## NAD-dependent histone deacetylase HST3 (HST3), Saccharomyces cerevisiae

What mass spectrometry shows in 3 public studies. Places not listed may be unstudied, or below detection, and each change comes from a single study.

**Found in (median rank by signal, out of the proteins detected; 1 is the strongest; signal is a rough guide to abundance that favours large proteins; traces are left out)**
* cultured cells [no. 2700 of 4100 (1 study)]

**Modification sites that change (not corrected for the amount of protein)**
* S15 phosphorylation (P53687): Saccharomyces cerevisiae wild-type cells grown in synthetic dextrose complete medium; nitrogen starvation vs exponential growth, wild type: 1.9x lower (n=6)
* S420 phosphorylation (P53687): Saccharomyces cerevisiae wild-type cells grown in synthetic dextrose complete medium; nitrogen starvation vs exponential growth, wild type: 3.2x lower (n=6)
* S5 phosphorylation (P53687): Saccharomyces cerevisiae wild-type cells grown in synthetic dextrose complete medium; nitrogen starvation vs exponential growth, wild type: 1.8x lower (n=6)
* S7 phosphorylation (P53687): Saccharomyces cerevisiae cells grown in synthetic dextrose complete medium; rapamycin for 1 h vs untreated, in npr1 deletion cells: 2.3x lower (n=3)
* S7 phosphorylation (P53687): Saccharomyces cerevisiae wild-type cells grown in synthetic dextrose complete medium; nitrogen starvation vs exponential growth, wild type: 2.3x lower (n=6)
* T380 phosphorylation (P53687): Saccharomyces cerevisiae wild-type cells grown in synthetic dextrose complete medium; nitrogen starvation vs exponential growth, wild type: 2x lower (n=6)
* T383 phosphorylation (P53687): Saccharomyces cerevisiae wild-type cells grown in synthetic dextrose complete medium; nitrogen starvation vs exponential growth, wild type: 3.9x lower (n=6)